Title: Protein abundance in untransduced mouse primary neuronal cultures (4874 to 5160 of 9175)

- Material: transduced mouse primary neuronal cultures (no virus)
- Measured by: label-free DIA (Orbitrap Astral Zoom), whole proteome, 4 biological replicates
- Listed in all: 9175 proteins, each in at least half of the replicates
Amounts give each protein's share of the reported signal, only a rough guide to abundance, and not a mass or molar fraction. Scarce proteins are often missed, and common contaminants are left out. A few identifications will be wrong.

Symbol,Protein name,Abundance (ppm),Found in
Pja2,E3 ubiquitin-protein ligase Praja-2,13,4/4
Myo6,Unconventional myosin-VI,13,4/4
Pi4kb,Phosphatidylinositol 4-kinase beta,13,4/4
Ccsap,"Centriole, cilia and spindle-associated protein",13,4/4
Rwdd1,RWD domain-containing protein 1,13,4/4
Wars2,"Tryptophan--tRNA ligase, mitochondrial",13,4/4
Slc35e1,Solute carrier family 35 member E1,13,4/4
Mtif2,"Translation initiation factor IF-2, mitochondrial",13,4/4
Rcc1l,RCC1-like G exchanging factor-like protein,13,4/4
Tsc22d2,TSC22 domain family protein 2,13,4/4
Anks1a,Ankyrin repeat and SAM domain-containing protein 1A,13,4/4
Rb1,Retinoblastoma-associated protein,13,4/4
Tafa2,Chemokine-like protein TAFA-2,13,4/4
Gamt,Guanidinoacetate N-methyltransferase,13,4/4
Rtf1,RNA polymerase-associated protein RTF1 homolog,13,4/4
Gfra2,GDNF family receptor alpha-2,13,4/4
Aptx,Aprataxin,13,4/4
Ttc27,Tetratricopeptide repeat protein 27,13,4/4
Dock4,Dedicator of cytokinesis protein 4,13,4/4
Kat8,Histone acetyltransferase KAT8,13,4/4
Tab3,TGF-beta-activated kinase 1 and MAP3K7-binding protein 3,13,4/4
Arrb2,Beta-arrestin-2,13,4/4
Tbk1,Serine/threonine-protein kinase TBK1,13,4/4
Ddx54,ATP-dependent RNA helicase DDX54,13,4/4
Fig4,Polyphosphoinositide phosphatase,13,4/4
Fndc3a,Fibronectin type-III domain-containing protein 3A,13,4/4
Ulk1,Serine/threonine-protein kinase ULK1,13,4/4
Cyb561d2,Transmembrane reductase CYB561D2,13,4/4
Wnt7b,Protein Wnt-7b,13,4/4
Siae,Sialate O-acetylesterase,13,4/4
Mdga1,MAM domain-containing glycosylphosphatidylinositol anchor protein 1,13,4/4
Pank4,4'-phosphopantetheine phosphatase,13,4/4
Fxyd6,FXYD domain-containing ion transport regulator 6,13,4/4
Ubl7,Ubiquitin-like protein 7,13,4/4
Cpne8,Copine-8,13,4/4
Sort1,Sortilin,13,4/4
Zfp420,,13,3/4
Sin3b,Paired amphipathic helix protein Sin3b,13,4/4
Atg12,Ubiquitin-like protein ATG12,13,4/4
Alk,ALK tyrosine kinase receptor,13,4/4
Ube2g1,Ubiquitin-conjugating enzyme E2 G1,13,4/4
Igsf21,Immunoglobulin superfamily member 21,13,4/4
Gabra2,Gamma-aminobutyric acid receptor subunit alpha-2,13,4/4
Fam91a1,Protein FAM91A1,13,4/4
Cbx6,Chromobox protein homolog 6,13,4/4
Ugdh,UDP-glucose 6-dehydrogenase,13,4/4
Morf4l1,Mortality factor 4-like protein 1,13,4/4
Map7,Ensconsin,13,4/4
Ptpre,Receptor-type tyrosine-protein phosphatase epsilon,13,4/4
Arhgef9,Rho guanine nucleotide exchange factor 9,13,4/4
Cnst,Consortin,13,4/4
Tsc22d1,TSC22 domain family protein 1,13,4/4
Tpm1,Tropomyosin alpha-1 chain,13,4/4
Abhd17c,Alpha/beta hydrolase domain-containing protein 17C,13,4/4
Pdlim5,PDZ and LIM domain protein 5,13,4/4
Cbr4,3-oxoacyl-[acyl-carrier-protein] reductase,13,4/4
Ptrhd1,Putative peptidyl-tRNA hydrolase PTRHD1,13,4/4
Dhx38,,13,4/4
Epha4,Ephrin type-A receptor 4,13,4/4
Ttc28,Tetratricopeptide repeat protein 28,13,4/4
Alg9,"Alpha-1,2-mannosyltransferase ALG9",13,4/4
Mboat2,Membrane-bound glycerophospholipid O-acyltransferase 2,13,4/4
Dlx1,Homeobox protein DLX-1,13,3/4
Oscp1,Protein OSCP1,13,4/4
Hint3,Adenosine 5'-monophosphoramidase HINT3,13,4/4
Rtn4ip1,"NAD(P)H oxidoreductase RTN4IP1, mitochondrial",13,4/4
Amer3,APC membrane recruitment protein 3,13,4/4
Htra2,"Serine protease HTRA2, mitochondrial",13,4/4
Zc3h14,Zinc finger CCCH domain-containing protein 14,13,4/4
Mapk8ip2,C-Jun-amino-terminal kinase-interacting protein 2,13,4/4
Adgrb2,Adhesion G protein-coupled receptor B2,13,4/4
Slain2,SLAIN motif-containing protein 2,13,4/4
Mfsd6,Major facilitator superfamily domain-containing protein 6,13,4/4
Ube2e2,Ubiquitin-conjugating enzyme E2 E2,13,4/4
Amz2,Archaemetzincin-2,13,4/4
Lamtor4,Ragulator complex protein LAMTOR4,13,4/4
Acox3,Peroxisomal acyl-coenzyme A oxidase 3,13,4/4
Zfpl1,Zinc finger protein-like 1,13,4/4
Dhx35,,13,4/4
Lzic,Protein LZIC,13,4/4
Rexo2,"Oligoribonuclease, mitochondrial",13,4/4
Ttll1,Polyglutamylase complex subunit TTLL1,13,4/4
Cplx1,Complexin-1,13,4/4
Rpgr,X-linked retinitis pigmentosa GTPase regulator,13,4/4
Mmp24,Matrix metalloproteinase-24,13,4/4
Ythdc2,3'-5' RNA helicase YTHDC2,13,4/4
Prmt3,Protein arginine N-methyltransferase 3,13,4/4
Robo1,Roundabout homolog 1,13,4/4
Amfr,E3 ubiquitin-protein ligase AMFR,13,4/4
Gabarapl1,Gamma-aminobutyric acid receptor-associated protein-like 1,13,4/4
Atn1,Atrophin-1,13,4/4
Tbc1d23,TBC1 domain family member 23,13,4/4
Npnt,Nephronectin,13,4/4
Fnbp1,Formin-binding protein 1,13,4/4
Ankrd44,Serine/threonine-protein phosphatase 6 regulatory ankyrin repeat subunit B,13,4/4
Sun2,SUN domain-containing protein 2,13,4/4
Mcf2l,Guanine nucleotide exchange factor DBS,13,4/4
Clu,Clusterin,13,4/4
Ablim3,Actin-binding LIM protein 3,13,4/4
Scube1,"Signal peptide, CUB and EGF-like domain-containing protein 1",13,4/4
Trim33,E3 ubiquitin-protein ligase TRIM33,13,4/4
Mettl15,12S rRNA N(4)-cytidine methyltransferase METTL15,13,4/4
Ndufaf6,"NADH dehydrogenase (ubiquinone) complex I, assembly factor 6",13,4/4
Rab28,Ras-related protein Rab-28,13,4/4
Aqp11,Aquaporin-11,13,4/4
Manba,Beta-mannosidase,13,4/4
Sgpp1,Sphingosine-1-phosphate phosphatase 1,13,4/4
Klhl2,Kelch-like protein 2,13,4/4
Elapor2,Endosome/lysosome-associated apoptosis and autophagy regulator family member 2,13,4/4
Rbm45,RNA-binding protein 45,13,4/4
Ufsp2,Ufm1-specific protease 2,13,4/4
Mcm7,DNA replication licensing factor MCM7,13,4/4
Als2,Alsin,13,4/4
Cstf2t,Cleavage stimulation factor subunit 2 tau variant,13,4/4
Mmd2,Monocyte to macrophage differentiation factor 2,13,4/4
Gpt2,Alanine aminotransferase 2,13,4/4
Magee1,Melanoma-associated antigen E1,13,4/4
Wwc1,Protein KIBRA,13,4/4
Papolg,Poly(A) polymerase gamma,13,3/4
Tbc1d5,TBC1 domain family member 5,13,4/4
Snx19,Sorting nexin-19,13,4/4
Igfbp5,Insulin-like growth factor-binding protein 5,13,4/4
Arid2,AT-rich interactive domain-containing protein 2,12,4/4
Neurod2,Neurogenic differentiation factor 2,12,4/4
Yes1,Tyrosine-protein kinase Yes,12,4/4
Znf462,Zinc finger protein 462,12,4/4
Ppcs,Phosphopantothenate--cysteine ligase,12,4/4
Agtpbp1,Cytosolic carboxypeptidase 1,12,4/4
Slc12a9,Solute carrier family 12 member 9,12,4/4
Mapk4,Mitogen-activated protein kinase 4,12,4/4
Pcmtd1,Protein-L-isoaspartate O-methyltransferase domain-containing protein 1,12,4/4
Akap17a,,12,4/4
Rtn2,Reticulon-2,12,4/4
Smg9,Nonsense-mediated mRNA decay factor SMG9,12,4/4
Snupn,Snurportin-1,12,4/4
Grin3a,"Glutamate receptor ionotropic, NMDA 3A",12,4/4
Adcy8,Adenylate cyclase type 8,12,4/4
Pik3r2,Phosphatidylinositol 3-kinase regulatory subunit beta,12,4/4
Ralbp1,RalA-binding protein 1,12,4/4
Snx29,Sorting nexin-29,12,4/4
Egfr,Epidermal growth factor receptor,12,4/4
Fmc1,Protein FMC1 homolog,12,4/4
Fam118b,Protein FAM118B,12,4/4
Cstpp1,Centriolar satellite-associated tubulin polyglutamylase complex regulator 1,12,4/4
Slc39a11,Zinc transporter ZIP11,12,4/4
Tango6,Transport and Golgi organization protein 6 homolog,12,4/4
Sorcs3,VPS10 domain-containing receptor SorCS3,12,4/4
Rbm10,,12,4/4
Prkci,Protein kinase C iota type,12,4/4
Lims1,LIM and senescent cell antigen-like-containing domain protein 1,12,4/4
Cwc15,Spliceosome-associated protein CWC15 homolog,12,3/4
Rp2,Protein XRP2,12,4/4
Mbnl2,Muscleblind-like protein 2,12,4/4
Cdc123,Translation initiation factor eIF2 assembly protein,12,4/4
Ppp4r3a,Serine/threonine-protein phosphatase 4 regulatory subunit 3A,12,4/4
Cpeb3,Cytoplasmic polyadenylation element-binding protein 3,12,4/4
Cpne5,Copine-5,12,4/4
Tmed8,Protein TMED8,12,4/4
Slu7,Pre-mRNA-splicing factor SLU7,12,4/4
Cep290,Centrosomal protein of 290 kDa,12,2/4
Pex2,Peroxisome biogenesis factor 2,12,4/4
Lhfpl2,LHFPL tetraspan subfamily member 2 protein,12,4/4
Glrx2,"Glutaredoxin-2, mitochondrial",12,4/4
Fbxw11,F-box/WD repeat-containing protein 11,12,4/4
Usp31,,12,4/4
Gprin3,G protein-regulated inducer of neurite outgrowth 3,12,4/4
Mrto4,mRNA turnover protein 4 homolog,12,4/4
Nsmf,NMDA receptor synaptonuclear signaling and neuronal migration factor,12,4/4
Wwox,WW domain-containing oxidoreductase,12,4/4
Samhd1,Deoxynucleoside triphosphate triphosphohydrolase SAMHD1,12,4/4
Cpeb4,Cytoplasmic polyadenylation element-binding protein 4,12,4/4
Tpbg,Trophoblast glycoprotein,12,4/4
Ccnh,Cyclin-H,12,4/4
Zpr1,Zinc finger protein ZPR1,12,4/4
Pmm2,Phosphomannomutase 2,12,4/4
Ankib1,Ankyrin repeat and IBR domain-containing protein 1,12,4/4
Fbxo6,F-box only protein 6,12,4/4
Meak7,MTOR-associated protein MEAK7,12,4/4
Ptpn2,Tyrosine-protein phosphatase non-receptor type 2,12,4/4
Taf6l,TAF6-like RNA polymerase II p300/CBP-associated factor-associated factor 65 kDa subunit 6L,12,4/4
Pja1,E3 ubiquitin-protein ligase Praja-1,12,4/4
Il1rap,Interleukin-1 receptor accessory protein,12,4/4
Inpp5b,"Type II inositol 1,4,5-trisphosphate 5-phosphatase",12,4/4
Becn1,Beclin-1,12,4/4
Hpf1,Histone PARylation factor 1,12,4/4
Fam222b,Protein FAM222B,12,4/4
Rasal2,,12,4/4
Daxx,Death domain-associated protein 6,12,4/4
Hdac11,Histone deacetylase 11,12,4/4
Pcmtd2,Protein-L-isoaspartate O-methyltransferase domain-containing protein 2,12,4/4
Tnks1bp1,182 kDa tankyrase-1-binding protein,12,4/4
Gpn3,GPN-loop GTPase 3,12,4/4
Rpl7l1,Large ribosomal subunit protein uL30-like 1,12,4/4
Xpc,DNA repair protein complementing XP-C cells homolog,12,4/4
Nudt5,ADP-sugar pyrophosphatase,12,4/4
Rad21,Double-strand-break repair protein rad21 homolog,12,4/4
F13a1,Coagulation factor XIII A chain,12,4/4
Tmem242,Transmembrane protein 242,12,2/4
Fbxo3,F-box only protein 3,12,4/4
Vldlr,Very low-density lipoprotein receptor,12,4/4
Scaf11,,12,4/4
Ubr1,E3 ubiquitin-protein ligase UBR1,12,4/4
Tpd52l2,Tumor protein D54,12,4/4
Decr2,"Peroxisomal 2,4-dienoyl-CoA reductase [(3E)-enoyl-CoA-producing]",12,4/4
Shisa7,Protein shisa-7,12,4/4
Morf4l2,Mortality factor 4-like protein 2,12,4/4
Thoc5,THO complex subunit 5 homolog,12,4/4
Tmem266,Transmembrane protein 266,12,4/4
Tax1bp3,Tax1-binding protein 3,12,4/4
Wwp1,NEDD4-like E3 ubiquitin-protein ligase WWP1,12,4/4
Pex26,Peroxisome assembly protein 26,12,4/4
Prkaa1,5'-AMP-activated protein kinase catalytic subunit alpha-1,12,4/4
Pthlh,Parathyroid hormone-related protein,12,4/4
Snx32,Sorting nexin-32,12,4/4
Foxk2,Forkhead box protein K2,12,4/4
Surf1,Surfeit locus protein 1,12,4/4
Ptprk,Receptor-type tyrosine-protein phosphatase kappa,12,4/4
Wdr70,WD repeat-containing protein 70,12,4/4
Polr3b,DNA-directed RNA polymerase III subunit RPC2,12,4/4
Ccdc86,Coiled-coil domain-containing protein 86,12,4/4
Eef1akmt2,EEF1A lysine methyltransferase 2,12,4/4
Hdac1,Histone deacetylase 1,12,4/4
Lins1,Protein Lines homolog 1,12,4/4
Slc25a28,Mitoferrin-2,12,4/4
Adra2a,Alpha-2A adrenergic receptor,12,4/4
Med4,Mediator of RNA polymerase II transcription subunit 4,12,4/4
Shfl,Shiftless antiviral inhibitor of ribosomal frameshifting protein homolog,12,4/4
Ptpn12,Tyrosine-protein phosphatase non-receptor type 12,12,4/4
Nucb2,Nucleobindin-2,12,4/4
Znf22,Zinc finger protein 22,12,4/4
Gfm2,"Ribosome-releasing factor 2, mitochondrial",12,4/4
Gss,Glutathione synthetase,12,4/4
Phospho2,Pyridoxal phosphate phosphatase PHOSPHO2,12,4/4
Gmeb1,Glucocorticoid modulatory element-binding protein 1,12,4/4
Vwa5a,von Willebrand factor A domain-containing protein 5A,12,4/4
Fam3a,Protein FAM3A,12,4/4
Ilvbl,2-hydroxyacyl-CoA lyase 2,12,4/4
Tnip1,TNFAIP3-interacting protein 1,12,4/4
Dpy19l1,Protein C-mannosyl-transferase DPY19L1,12,4/4
Mipep,Mitochondrial intermediate peptidase,12,4/4
Elfn2,Protein phosphatase 1 regulatory subunit 29,12,4/4
Tia1,Cytotoxic granule associated RNA binding protein TIA1,12,4/4
Ddx27,Probable ATP-dependent RNA helicase DDX27,12,4/4
Mgst1,Microsomal glutathione S-transferase 1,12,4/4
Sorl1,Sortilin-related receptor,12,4/4
Adck2,Uncharacterized aarF domain-containing protein kinase 2,12,4/4
Garem1,GRB2-associated and regulator of MAPK protein,12,4/4
Tmem121b,Transmembrane protein 121B,12,4/4
Unc5a,Netrin receptor UNC5A,12,4/4
Mpo,Myeloperoxidase,12,4/4
Grin2a,"Glutamate receptor ionotropic, NMDA 2A",12,4/4
Irf2bp2,Interferon regulatory factor 2-binding protein 2,12,4/4
Tmem151b,Transmembrane protein 151B,12,4/4
Csrp2,Cysteine and glycine-rich protein 2,11,4/4
Ncapg,,11,4/4
Osbpl11,Oxysterol-binding protein-related protein 11,11,4/4
Stard7,"StAR-related lipid transfer protein 7, mitochondrial",11,4/4
Polr1f,DNA-directed RNA polymerase I subunit RPA43,11,4/4
Uqcrh,"Cytochrome b-c1 complex subunit 6, mitochondrial",11,4/4
Rpia,Ribose-5-phosphate isomerase,11,4/4
Mau2,MAU2 chromatid cohesion factor homolog,11,4/4
Syt3,Synaptotagmin-3,11,4/4
Srbd1,S1 RNA-binding domain-containing protein 1,11,4/4
Mfsd8,Major facilitator superfamily domain-containing protein 8,11,4/4
C1ql3,Complement C1q-like protein 3,11,4/4
Naa20,N-alpha-acetyltransferase 20,11,4/4
Ptp4a3,Protein tyrosine phosphatase type IVA 3,11,4/4
Txndc12,Thioredoxin domain-containing protein 12,11,4/4
Cpt2,"Carnitine O-palmitoyltransferase 2, mitochondrial",11,4/4
Kat2a,Histone acetyltransferase KAT2A,11,4/4
Fam234b,Protein FAM234B,11,4/4
Pop1,,11,4/4
Arg2,"Arginase-2, mitochondrial",11,4/4
Klc4,Kinesin light chain 4,11,4/4
Gbe1,"1,4-alpha-glucan-branching enzyme",11,4/4
Clcn5,H(+)/Cl(-) exchange transporter 5,11,4/4
Vps13b,Intermembrane lipid transfer protein VPS13B,11,4/4
Wnt5a,Protein Wnt-5a,11,4/4
Ncapd2,Condensin complex subunit 1,11,4/4
Otud4,OTU domain-containing protein 4,11,4/4
Vwa8,von Willebrand factor A domain-containing protein 8,11,4/4
Slc8a3,Sodium/calcium exchanger 3,11,4/4
Ercc3,General transcription and DNA repair factor IIH helicase/translocase subunit XPB,11,4/4
Hmbs,Porphobilinogen deaminase,11,4/4
Dicer1,Endoribonuclease Dicer,11,4/4
Setd1a,Histone-lysine N-methyltransferase SETD1A,11,4/4
Zfyve1,Zinc finger FYVE domain-containing protein 1,11,4/4